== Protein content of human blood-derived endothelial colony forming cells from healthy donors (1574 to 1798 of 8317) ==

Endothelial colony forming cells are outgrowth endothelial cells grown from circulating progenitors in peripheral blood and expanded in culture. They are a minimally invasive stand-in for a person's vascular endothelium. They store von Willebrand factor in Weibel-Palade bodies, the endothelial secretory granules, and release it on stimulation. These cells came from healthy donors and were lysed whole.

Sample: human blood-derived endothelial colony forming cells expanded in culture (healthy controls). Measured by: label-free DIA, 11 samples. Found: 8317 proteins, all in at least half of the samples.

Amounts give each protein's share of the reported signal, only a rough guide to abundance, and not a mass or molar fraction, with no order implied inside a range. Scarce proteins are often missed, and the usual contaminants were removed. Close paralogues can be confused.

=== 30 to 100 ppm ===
ABCF1 [Q8NE71]; ABLIM1 [O14639]; ADA [P00813]; ADSL [P30566]; AFDN [P55196]; AGPS [O00116]; AIDA [Q96BJ3]; ALCAM [Q13740]; ALDH4A1 [P30038]; ANAPC7 [Q9UJX3]; ANP32E [Q9BTT0].
AP3B1 [O00203]; APEH [P13798]; APLP2 [Q06481]; ARF6 [P62330]; ARHGAP18 [Q8N392]; ASAH1 [Q13510]; BAG6 [P46379]; BCAT1 [P54687]; BCR [P11274]; BZW2 [Q9Y6E2]; C11orf68 [Q9H3H3].
CACYBP [Q9HB71]; CAMK2D [Q13557]; CARM1 [Q86X55]; CBX5 [P45973]; CCDC25 [Q86WR0]; CCDC50 [Q8IVM0]; CD276 [Q5ZPR3]; CDC42BPA [Q5VT25]; CDIPT [O14735]; CELF1 [Q92879]; CHCHD3 [Q9NX63].
CHMP1A [Q9HD42]; CLINT1 [Q14677]; CMC1 [Q7Z7K0]; CNRIP1 [Q96F85]; COMMD3 [Q9UBI1]; COPS6 [Q7L5N1]; CRYZ [Q08257]; CUL3 [Q13618]; CUL4B [Q13620]; CYB5A [P00167]; DDX19A/DDX19B [Q9NUU7].
DNASE2 [O00115]; DOHH [Q9BU89]; DPM1 [O60762]; DPP3 [Q9NY33]; ECI2 [O75521]; EFNB2 [P52799]; EGLN1 [Q9GZT9]; EI24 [O14681]; EIF1AX [P47813]; EIF2A [Q9BY44]; EIF3I [Q13347].
EMC3 [Q9P0I2]; EPHX1 [P07099]; EPS15 [P42566]; ERLIN1 [O75477]; EXOC2 [Q96KP1]; FAM114A1 [Q8IWE2]; FAM241A [Q8N8J7]; FAM3C [Q92520]; FBN2 [P35556]; FIS1 [Q9Y3D6]; FLOT1 [O75955].
GALE [Q14376]; GAR1 [Q9NY12]; GCDH [Q92947]; GFPT1 [Q06210]; GGT5 [P36269]; GIMAP5 [Q96F15]; GMFB [P60983]; GMPPB [Q9Y5P6]; GMPS [P49915]; GNG11 [P61952]; GNL1 [P36915].
GOPC [Q9HD26]; GORASP2 [Q9H8Y8]; GSS [P48637]; HAGH [Q16775]; HCFC1 [P51610]; HDGFL2 [Q7Z4V5]; HID1 [Q8IV36]; HOMER3 [Q9NSC5]; IER3IP1 [Q9Y5U9]; ITPA [Q9BY32]; KLC1 [Q07866].
KPNA1 [P52294]; LAMTOR1 [Q6IAA8]; LBR [Q14739]; LCLAT1 [Q6UWP7]; LNPEP [Q9UIQ6]; LONP1 [P36776]; LOXL2 [Q9Y4K0]; LZIC [Q8WZA0]; MACF1 [Q9UPN3]; MAGT1 [Q9H0U3]; MAN2B1 [O00754].
MBOAT7 [Q96N66]; MRPL37 [Q9BZE1]; MRPL45 [Q9BRJ2]; MRPS11 [P82912]; MT-ATP8 [P03928]; MTAP [Q13126]; MTHFD1L [Q6UB35]; MTX1 [Q13505]; MYEF2 [Q9P2K5]; MYG1 [Q9HB07]; NAT10 [Q9H0A0].
NCK1 [P16333]; NCKAP1 [Q9Y2A7]; NDUFA13 [Q9P0J0]; NDUFAB1 [O14561]; NDUFB10 [O96000]; NDUFB3 [O43676]; NDUFB4 [O95168]; NDUFB9 [Q9Y6M9]; NDUFS3 [O75489]; NDUFS4 [O43181]; NIT1 [Q86X76].
NIT2 [Q9NQR4]; NOP2 [P46087]; NUDCD1 [Q96RS6]; NUMB [P49757]; OAT [P04181]; P4HA1 [P13674]; P4HA2 [O15460]; PABPC4 [Q13310]; PAFAH1B1 [P43034]; PALLD [Q8WX93]; PCCA [P05165].
PCMT1 [P22061]; PCNP [Q8WW12]; PDCD10 [Q9BUL8]; PELP1 [Q8IZL8]; PFKM [P08237]; PGAM5 [Q96HS1]; PIN1 [Q13526]; PITPNA [Q00169]; PITPNB [P48739]; PLAA [Q9Y263]; PLCG2 [P16885].
PLP2 [Q04941]; POR [P16435]; PPME1 [Q9Y570]; PPP4R1 [Q8TF05]; PPT2 [Q9UMR5]; PRAF2 [O60831]; PRKACA/PRKACB [P17612]; PSMF1 [Q92530]; PVR [P15151]; RAB18 [Q9NP72]; RAB32 [Q13637].
RAB35 [Q15286]; RALGAPA1 [Q6GYQ0]; RAP2B [P61225]; RBM25 [P49756]; RBM39 [Q14498]; RCN2 [Q14257]; RER1 [O15258]; RNF213 [Q63HN8]; RNF40 [O75150]; RPL37A [P61513]; SAFB [Q15424].
SAMHD1 [Q9Y3Z3]; SDHA [P31040]; SEPTIN11 [Q9NVA2]; SF3A2 [Q15428]; SF3B5 [Q9BWJ5]; SF3B6 [Q9Y3B4]; SHANK3 [Q9BYB0]; SIAE [Q9HAT2]; SLC16A3 [O15427]; SLC25A13 [Q9UJS0]; SNCG [O76070].
SNRNP200 [O75643]; SNX1 [Q13596]; SNX8 [Q9Y5X2]; SPCS2 [Q15005]; SRP19 [P09132]; SRP68 [Q9UHB9]; SRSF4 [Q08170]; SRSF5 [Q13243]; SSRP1 [Q08945]; STK10 [O94804]; STXBP3 [O00186].
TCERG1 [O14776]; TFAM [Q00059]; TGFBI [Q15582]; TIMM50 [Q3ZCQ8]; TIMM8A [O60220]; TK2 [O00142]; TM9SF2 [Q99805]; TM9SF4 [Q92544]; TMCO1 [Q9UM00]; TMEM165 [Q9HC07]; TMEM30A [Q9NV96].
TMX2 [Q9Y320]; TNFAIP2 [Q03169]; TOMM70 [O94826]; TRIP10 [Q15642]; TRO/MAGED2 [Q12816]; TSFM [P43897]; TSN [Q15631]; TTLL12 [Q14166]; TWF2 [Q6IBS0]; TXNDC9 [O14530]; UAP1L1 [Q3KQV9].
UBE2Z [Q9H832]; UBLCP1 [Q8WVY7]; UBXN1 [Q04323]; USP9X [Q93008]; VKORC1L1 [Q8N0U8]; VMA21 [Q3ZAQ7]; VPS37A [Q8NEZ2]; VPS37C [A5D8V6]; VPS41 [P49754]; VPS4B [O75351]; WBP11 [Q9Y2W2].
WDR18 [Q9BV38]; WDR19 [Q8NEZ3]; WFS1 [O76024]; XRN2 [Q9H0D6]; YAP1 [P46937].